## ACOT9 (Acyl-CoA thioesterase 9), Macaca fascicularis

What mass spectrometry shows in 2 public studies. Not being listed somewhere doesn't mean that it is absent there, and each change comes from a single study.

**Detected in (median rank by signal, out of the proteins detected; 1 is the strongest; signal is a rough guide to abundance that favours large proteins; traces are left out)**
- cerebral cortex [no. 710 of 5300 (1 study)]
- spinal cord [no. 1300 of 5200 (1 study)]

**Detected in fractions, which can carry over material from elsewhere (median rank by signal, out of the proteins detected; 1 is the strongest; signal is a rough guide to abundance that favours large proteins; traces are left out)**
- cerebral cortex, synaptosomes [no. 1200 of 7900 (1 study)]